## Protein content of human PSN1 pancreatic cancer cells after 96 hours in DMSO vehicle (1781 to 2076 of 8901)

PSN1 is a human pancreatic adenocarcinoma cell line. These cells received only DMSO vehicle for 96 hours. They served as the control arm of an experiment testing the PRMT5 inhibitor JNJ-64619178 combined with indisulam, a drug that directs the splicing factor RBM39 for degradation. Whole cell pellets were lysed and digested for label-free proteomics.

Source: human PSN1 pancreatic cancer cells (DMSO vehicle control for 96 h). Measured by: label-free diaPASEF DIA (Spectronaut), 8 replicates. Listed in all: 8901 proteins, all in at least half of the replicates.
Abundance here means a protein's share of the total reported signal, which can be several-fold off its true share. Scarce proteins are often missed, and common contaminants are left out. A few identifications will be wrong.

Importin subunit alpha-4 (KPNA3): 100 ppm; Rho GTPase-activating protein 18 (ARHGAP18): 100 ppm; Cytochrome c oxidase subunit 6C (COX6C): 100 ppm; Ubiquitin-associated protein 2-like (UBAP2L): 100 ppm; Prostaglandin reductase 1 (PTGR1): 100 ppm; BRISC and BRCA1-A complex member 2 (BABAM2): 100 ppm; Beta-arrestin-1 (ARRB1): 100 ppm; Small ribosomal subunit protein mS34 (MRPS34): 100 ppm.
Peptidyl-prolyl cis-trans isomerase H (PPIH): 100 ppm; Sphingosine-1-phosphate lyase 1 (SGPL1): 100 ppm; Signal peptidase complex subunit 1 (SPCS1): 100 ppm; Phosphatidate cytidylyltransferase, mitochondrial (TAMM41): 100 ppm; NADH dehydrogenase [ubiquinone] 1 beta subcomplex subunit 3 (NDUFB3): 100 ppm; Protein FAM50A (FAM50A): 100 ppm; Cysteine-rich and transmembrane domain-containing protein 1 (CYSTM1): 100 ppm; Dihydroorotate dehydrogenase (quinone), mitochondrial (DHODH): 100 ppm.
Elongator complex protein 1 (ELP1): 100 ppm; Guanylate-binding protein 1 (GBP1): 100 ppm; Phosphatidylserine synthase 1 (PTDSS1): 100 ppm; Programmed cell death protein 6 (PDCD6): 100 ppm; Extended synaptotagmin-2 (ESYT2): 100 ppm; Tubulin-specific chaperone E (TBCE): 100 ppm; UDP-glucose 4-epimerase (GALE): 100 ppm; Crk-like protein (CRKL): 100 ppm.
Endophilin-B2 (SH3GLB2): 100 ppm; Nuclear receptor subfamily 2 group C member 2 (NR2C2): 100 ppm; Myosin regulatory light chain 12B (MYL12B/MYL12A): 100 ppm; Protein FAM98B (FAM98B): 100 ppm; Golgi membrane protein 1 (GOLM1): 100 ppm; Large ribosomal subunit protein uL13m (MRPL13): 99 ppm; Guanylate-binding protein 2 (GBP2): 99 ppm; RNA-binding protein 34 (RBM34): 99 ppm.
Gamma-taxilin (TXLNG): 99 ppm; Leucine-rich repeat-containing protein 47 (LRRC47): 99 ppm; Tricarboxylate transport protein, mitochondrial (SLC25A1): 99 ppm; Protein THEM6 (THEM6): 99 ppm; Protein numb homolog (NUMB): 99 ppm; General transcription factor IIF subunit 2 (GTF2F2): 99 ppm; Coiled-coil-helix-coiled-coil-helix domain-containing protein 2 (CHCHD2): 99 ppm; Regulator of microtubule dynamics protein 3 (RMDN3): 99 ppm.
Aldehyde dehydrogenase family 16 member A1 (ALDH16A1): 99 ppm; Lysophospholipid acyltransferase LPCAT4 (LPCAT4): 98 ppm; Rho guanine nucleotide exchange factor 12 (ARHGEF12): 98 ppm; Ubiquitin carboxyl-terminal hydrolase 24 (USP24): 98 ppm; Aldo-keto reductase family 1 member C1 (AKR1C1): 98 ppm; Endophilin-B1 (SH3GLB1): 98 ppm; Small ribosomal subunit protein uS9m (MRPS9): 98 ppm; Integrin alpha-6 (ITGA6): 98 ppm.
L-aminoadipate-semialdehyde dehydrogenase-phosphopantetheinyl transferase (AASDHPPT): 98 ppm; Equilibrative nucleobase transporter 1 (SLC43A3): 98 ppm; tRNA N6-adenosine threonylcarbamoyltransferase (OSGEP): 98 ppm; Early endosome antigen 1 (EEA1): 98 ppm; Presequence protease, mitochondrial (PITRM1): 98 ppm; Nucleolar transcription factor 1 (UBTF): 98 ppm; Integrin alpha-V (ITGAV): 98 ppm; Scaffold attachment factor B2 (SAFB2): 98 ppm.
Rab-like protein 6 (RABL6): 97 ppm; Nuclear pore complex protein Nup107 (NUP107): 97 ppm; BUB3-interacting and GLEBS motif-containing protein ZNF207 (ZNF207): 97 ppm; Importin-8 (IPO8): 97 ppm; Nuclear pore complex protein Nup153 (NUP153): 97 ppm; Beta-2-microglobulin (B2M): 97 ppm; Acyl-coenzyme A thioesterase 1 (ACOT1): 97 ppm; Pre-mRNA-splicing factor SYF1 (XAB2): 97 ppm.
Proteasome activator complex subunit 4 (PSME4): 97 ppm; Nuclear pore complex protein Nup88 (NUP88): 97 ppm; ATP-binding cassette sub-family F member 2 (ABCF2): 97 ppm; Signal recognition particle receptor subunit alpha (SRPRA): 97 ppm; Symplekin (SYMPK): 97 ppm; Major facilitator superfamily domain-containing protein 10 (MFSD10): 97 ppm; Signal recognition particle 19 kDa protein (SRP19): 96 ppm; Cystathionine gamma-lyase (CTH): 96 ppm.
Prefoldin subunit 1 (PFDN1): 96 ppm; DnaJ homolog subfamily C member 13 (DNAJC13): 96 ppm; Nuclear pore complex protein Nup214 (NUP214): 96 ppm; Exosome complex component CSL4 (EXOSC1): 96 ppm; FAST kinase domain-containing protein 2, mitochondrial (FASTKD2): 96 ppm; Prefoldin subunit 5 (PFDN5): 96 ppm; Malectin (MLEC): 96 ppm; DNA ligase 3 (LIG3): 96 ppm.
NADH dehydrogenase [ubiquinone] 1 beta subcomplex subunit 11, mitochondrial (NDUFB11): 96 ppm; Ribosome production factor 1 (RPF1): 96 ppm; DNA replication licensing factor MCM4 (MCM4): 96 ppm; Caprin-1 (CAPRIN1): 96 ppm; Adapter molecule crk (CRK): 96 ppm; Transmembrane protein 263 (TMEM263): 95 ppm; Nucleolar protein 10 (NOL10): 95 ppm; Poly(A) polymerase alpha (PAPOLA): 95 ppm.
Putative protein-lysine deacylase ABHD14B (ABHD14B): 95 ppm; Integrin-linked kinase-associated serine/threonine phosphatase 2C (ILKAP): 95 ppm; NADH dehydrogenase [ubiquinone] 1 alpha subcomplex assembly factor 3 (NDUFAF3): 95 ppm; E3 ubiquitin-protein ligase listerin (LTN1): 95 ppm; Pre-mRNA-splicing factor 38B (PRPF38B): 95 ppm; Prostaglandin E synthase 2 (PTGES2): 95 ppm; CDGSH iron-sulfur domain-containing protein 2 (CISD2): 95 ppm; Transcription elongation factor SPT4 (SUPT4H1): 95 ppm.
Reticulon-3 (RTN3): 95 ppm; 28S rRNA (cytosine-C(5))-methyltransferase (NSUN5): 95 ppm; Deoxyuridine 5'-triphosphate nucleotidohydrolase, mitochondrial (DUT): 94 ppm; D-aminoacyl-tRNA deacylase 1 (DTD1): 94 ppm; Probable ATP-dependent RNA helicase DDX41 (DDX41): 94 ppm; WD repeat-containing protein 74 (WDR74): 94 ppm; CD2 antigen cytoplasmic tail-binding protein 2 (CD2BP2): 94 ppm; RNA-binding protein 3 (RBM3): 94 ppm.
Histone deacetylase 1 (HDAC1): 94 ppm; Glutamine synthetase (GLUL): 94 ppm; Nucleoside diphosphate kinase 3 (NME3): 94 ppm; Serine/threonine-protein kinase Nek9 (NEK9): 94 ppm; Transmembrane protein 53 (TMEM53): 94 ppm; Phosphopantothenate--cysteine ligase (PPCS): 94 ppm; Choline-phosphate cytidylyltransferase A (PCYT1A): 94 ppm; Neutral cholesterol ester hydrolase 1 (NCEH1): 94 ppm.
Vesicle transport protein SFT2C (SFT2D3): 94 ppm; Alanyl-tRNA editing protein Aarsd1 (AARSD1): 94 ppm; Transport and Golgi organization protein 1 homolog (MIA3): 94 ppm; Small subunit processome component 20 homolog (UTP20): 94 ppm; ATPase WRNIP1 (WRNIP1): 94 ppm; Nucleoporin SEH1 (SEH1L): 93 ppm; Large ribosomal subunit protein uL10m (MRPL10): 93 ppm; Cullin-3 (CUL3): 93 ppm.
Splicing regulatory glutamine/lysine-rich protein 1 (SREK1): 93 ppm; Switch-associated protein 70 (SWAP70): 93 ppm; mRNA cap guanine-N(7) methyltransferase (RNMT): 93 ppm; NIF3-like protein 1 (NIF3L1): 93 ppm; Actin, alpha skeletal muscle (ACTA1): 93 ppm; Nitric oxide synthase-interacting protein (NOSIP): 93 ppm; Mitogen-activated protein kinase 1 (MAPK1): 93 ppm; Monocarboxylate transporter 1 (SLC16A1): 93 ppm.
DNA ligase 1 (LIG1): 93 ppm; Nucleoporin NUP188 (NUP188): 93 ppm; HLA class I histocompatibility antigen, B alpha chain (HLA-B): 93 ppm; Nucleolar MIF4G domain-containing protein 1 (NOM1): 93 ppm; 182 kDa tankyrase-1-binding protein (TNKS1BP1): 93 ppm; High mobility group protein HMGI-C (HMGA2): 93 ppm; General transcription factor IIE subunit 1 (GTF2E1): 92 ppm; Large ribosomal subunit protein uL11m (MRPL11): 92 ppm.
Serine/threonine-protein phosphatase 6 catalytic subunit (PPP6C): 92 ppm; Developmentally-regulated GTP-binding protein 2 (DRG2): 92 ppm; Gephyrin (GPHN): 92 ppm; Gem-associated protein 7 (GEMIN7): 92 ppm; FAST kinase domain-containing protein 4 (TBRG4): 92 ppm; Gem-associated protein 4 (GEMIN4): 92 ppm; Prolyl 3-hydroxylase 1 (P3H1): 92 ppm; Patatin-like phospholipase domain-containing protein 6 (PNPLA6): 92 ppm.
Sodium-coupled neutral amino acid symporter 2 (SLC38A2): 92 ppm; Forkhead box protein K1 (FOXK1): 92 ppm; Sorting nexin-6 (SNX6): 92 ppm; PRKC apoptosis WT1 regulator protein (PAWR): 92 ppm; Carboxypeptidase D (CPD): 92 ppm; Splicing factor 45 (RBM17): 92 ppm; Thiosulfate sulfurtransferase (TST): 92 ppm; Platelet-activating factor acetylhydrolase IB subunit alpha1 (PAFAH1B3): 92 ppm.
Pyruvate dehydrogenase protein X component, mitochondrial (PDHX): 91 ppm; Nuclear receptor coactivator 5 (NCOA5): 91 ppm; Ribosome biogenesis protein SLX9 homolog (SLX9): 91 ppm; DNA-directed RNA polymerase II subunit RPB2 (POLR2B): 91 ppm; CTP synthase 2 (CTPS2): 91 ppm; Disks large homolog 1 (DLG1): 91 ppm; Protein S100-A2 (S100A2): 91 ppm; Gelsolin (GSN): 91 ppm.
Large ribosomal subunit protein bL21m (MRPL21): 91 ppm; Iron-sulfur clusters transporter ABCB7, mitochondrial (ABCB7): 90 ppm; CKLF-like MARVEL transmembrane domain-containing protein 7 (CMTM7): 90 ppm; Protein LLP homolog (LLPH): 90 ppm; Aldo-keto reductase family 1 member C3 (AKR1C3): 90 ppm; Proteasome assembly chaperone 2 (PSMG2): 90 ppm; Large ribosomal subunit protein uL23m (MRPL23): 90 ppm; Peroxisomal acyl-coenzyme A oxidase 1 (ACOX1): 90 ppm.
Calumenin (CALU): 90 ppm; DNA-directed RNA polymerase II subunit RPB1 (POLR2A): 90 ppm; Serine--tRNA ligase, mitochondrial (SARS2): 90 ppm; Zinc finger protein 706 (ZNF706): 90 ppm; Mitochondrial disaggregase (CLPB): 90 ppm; Nibrin (NBN): 90 ppm; Zinc finger protein 638 (ZNF638): 90 ppm; NADH dehydrogenase [ubiquinone] 1 beta subcomplex subunit 5, mitochondrial (NDUFB5): 90 ppm.
Isocitrate dehydrogenase [NAD] subunit gamma, mitochondrial (IDH3G): 89 ppm; Catechol O-methyltransferase (COMT): 89 ppm; C-terminal-binding protein 2 (CTBP2): 89 ppm; Cyclin-dependent kinase 2 (CDK2): 89 ppm; Large ribosomal subunit protein bL27m (MRPL27): 89 ppm; Protein transport protein Sec24A (SEC24A): 89 ppm; Ragulator complex protein LAMTOR1 (LAMTOR1): 89 ppm; Calcium-binding protein 39 (CAB39): 89 ppm.
Mothers against decapentaplegic homolog 1 (SMAD1): 89 ppm; Oxaloacetate tautomerase FAHD1, mitochondrial (FAHD1): 89 ppm; Guanine nucleotide-exchange factor SEC12 (PREB): 89 ppm; Myocyte-specific enhancer factor 2A (MEF2A): 89 ppm; E3 ubiquitin-protein ligase CBL (CBL): 89 ppm; Chromodomain-helicase-DNA-binding protein 1 (CHD1): 89 ppm; 2-(3-amino-3-carboxypropyl)histidine synthase subunit 1 (DPH1): 89 ppm; Protein jagunal homolog 1 (JAGN1): 89 ppm.
Microtubule-associated protein 1B (MAP1B): 89 ppm; Transcriptional activator protein Pur-alpha (PURA): 89 ppm; Mitochondrial import inner membrane translocase subunit Tim23 (TIMM23): 88 ppm; Lysophosphatidylcholine acyltransferase 2 (LPCAT2): 88 ppm; Proteasome subunit beta type-9 (PSMB9): 88 ppm; RNA polymerase-associated protein RTF1 homolog (RTF1): 88 ppm; General transcription factor 3C polypeptide 5 (GTF3C5): 88 ppm; Nardilysin (NRDC): 88 ppm.
Polynucleotide 5'-hydroxyl-kinase NOL9 (NOL9): 88 ppm; 1,4-alpha-glucan-branching enzyme (GBE1): 88 ppm; Endoplasmic reticulum metallopeptidase 1 (ERMP1): 88 ppm; ER membrane protein complex subunit 2 (EMC2): 88 ppm; DNA polymerase delta catalytic subunit (POLD1): 88 ppm; Core histone macro-H2A.2 (MACROH2A2): 88 ppm; Interferon-induced protein with tetratricopeptide repeats 5 (IFIT5): 88 ppm; RNA helicase aquarius (AQR): 88 ppm.
Brefeldin A-inhibited guanine nucleotide-exchange protein 2 (ARFGEF2): 88 ppm; Endoribonuclease LACTB2 (LACTB2): 88 ppm; PALM2-AKAP2 fusion protein (PALM2AKAP2): 88 ppm; Isobutyryl-CoA dehydrogenase, mitochondrial (ACAD8): 88 ppm; Epoxide hydrolase 1 (EPHX1): 88 ppm; tRNA (guanine-N(7)-)-methyltransferase non-catalytic subunit WDR4 (WDR4): 88 ppm; RUN and FYVE domain-containing protein 1 (RUFY1): 87 ppm; Glia maturation factor beta (GMFB): 87 ppm.
Transmembrane emp24 domain-containing protein 2 (TMED2): 87 ppm; DNA replication licensing factor MCM2 (MCM2): 87 ppm; Mitochondrial genome maintenance exonuclease 1 (MGME1): 87 ppm; Ankyrin repeat and KH domain-containing protein 1 (ANKHD1): 87 ppm; Protein RER1 (RER1): 87 ppm; BRISC complex subunit Abraxas 2 (ABRAXAS2): 87 ppm; tRNA (guanine(37)-N(1))-methyltransferase (TRMT5): 87 ppm; DnaJ homolog subfamily C member 3 (DNAJC3): 87 ppm.
RNA-binding motif protein, X-linked-like-2 (RBMXL2): 87 ppm; DNA-directed RNA polymerase III subunit RPC1 (POLR3A): 87 ppm; Alpha-1,3/1,6-mannosyltransferase ALG2 (ALG2): 87 ppm; Death-inducer obliterator 1 (DIDO1): 87 ppm; Transmembrane protein 214 (TMEM214): 87 ppm; Kinesin light chain 1 (KLC1): 87 ppm; Protein CDV3 homolog (CDV3): 87 ppm; Tumor susceptibility gene 101 protein (TSG101): 87 ppm.
cAMP-dependent protein kinase catalytic subunit beta (PRKACB): 87 ppm; Ubiquitin-conjugating enzyme E2 E3 (UBE2E3): 87 ppm; Ribosomal biogenesis protein LAS1L (LAS1L): 86 ppm; La-related protein 4B (LARP4B): 86 ppm; Caldesmon (CALD1): 86 ppm; Pre-mRNA-splicing factor RBM22 (RBM22): 86 ppm; Dihydropteridine reductase (QDPR): 86 ppm; Disco-interacting protein 2 homolog B (DIP2B): 86 ppm.
Protein HTATIP2 (HTATIP2): 86 ppm; Exportin-5 (XPO5): 86 ppm; Polyhomeotic-like protein 2 (PHC2): 86 ppm; Zinc finger RNA-binding protein (ZFR): 86 ppm; RNA-binding protein 4 (RBM4): 86 ppm; Cytochrome b-c1 complex subunit 7 (UQCRB): 85 ppm; Nuclear pore complex protein Nup85 (NUP85): 85 ppm; Mitochondrial potassium channel (CCDC51): 85 ppm.
Ephrin type-A receptor 2 (EPHA2): 85 ppm; Heterogeneous nuclear ribonucleoprotein H2 (HNRNPH2): 85 ppm; 2-hydroxyacyl-CoA lyase 2 (ILVBL): 85 ppm; Acylphosphatase-1 (ACYP1): 85 ppm; U2 small nuclear ribonucleoprotein B'' (SNRPB2): 85 ppm; Telomerase RNA component interacting RNase (TRIR): 85 ppm; UV radiation resistance-associated gene protein (UVRAG): 85 ppm; 1-phosphatidylinositol 4,5-bisphosphate phosphodiesterase beta-3 (PLCB3): 85 ppm.
WASH complex subunit 5 (WASHC5): 85 ppm; Exosome complex component RRP45 (EXOSC9): 85 ppm; Dimethyladenosine transferase 2, mitochondrial (TFB2M): 85 ppm; Ras-related protein Rab-13 (RAB13): 85 ppm; Membrane-bound acylglycerophosphatidylinositol O-acyltransferase MBOAT7 (MBOAT7): 85 ppm; SH3 domain-binding protein 4 (SH3BP4): 85 ppm; WW domain-binding protein 11 (WBP11): 85 ppm; Catalase (CAT): 85 ppm.
DDRGK domain-containing protein 1 (DDRGK1): 85 ppm; Histone H1.3 (H1-3): 84 ppm; Metaxin-1 (MTX1): 84 ppm; Cytoplasmic dynein 1 light intermediate chain 2 (DYNC1LI2): 84 ppm; Mitochondrial fission 1 protein (FIS1): 84 ppm; Neuroguidin (NGDN): 84 ppm; Arfaptin-1 (ARFIP1): 84 ppm; Pyridoxal-dependent decarboxylase domain-containing protein 1 (PDXDC1): 84 ppm.
Cyclin-dependent kinase 11B (CDK11B): 84 ppm; von Willebrand factor A domain-containing protein 8 (VWA8): 84 ppm; Syntaxin-7 (STX7): 84 ppm; CD166 antigen (ALCAM): 84 ppm; 1-acyl-sn-glycerol-3-phosphate acyltransferase epsilon (AGPAT5): 84 ppm; DENN domain-containing protein 5A (DENND5A): 84 ppm; Ubiquitin carboxyl-terminal hydrolase 15 (USP15): 84 ppm; Vacuolar protein sorting-associated protein 4B (VPS4B): 84 ppm.
ATP-binding cassette sub-family B member 10, mitochondrial (ABCB10): 84 ppm; Glycogen debranching enzyme (AGL): 83 ppm; Deoxynucleoside triphosphate triphosphohydrolase SAMHD1 (SAMHD1): 83 ppm; Tyrosine-protein kinase Yes (YES1): 83 ppm; Glia maturation factor gamma (GMFG): 83 ppm; Thioredoxin-like protein 1 (TXNL1): 83 ppm; DNA topoisomerase 2-alpha (TOP2A): 83 ppm; Helicase-like transcription factor (HLTF): 83 ppm.
Inhibitor of nuclear factor kappa-B kinase-interacting protein (IKBIP): 83 ppm; Myosin phosphatase Rho interacting protein (MPRIP): 83 ppm; Cullin-1 (CUL1): 83 ppm; Dynein axonemal assembly factor 5 (DNAAF5): 83 ppm; Actin-histidine N-methyltransferase (SETD3): 83 ppm; Translational activator of cytochrome c oxidase 1 (TACO1): 82 ppm; (E3-independent) E2 ubiquitin-conjugating enzyme (UBE2O): 82 ppm; Probable cytosolic iron-sulfur protein assembly protein CIAO1 (CIAO1): 82 ppm.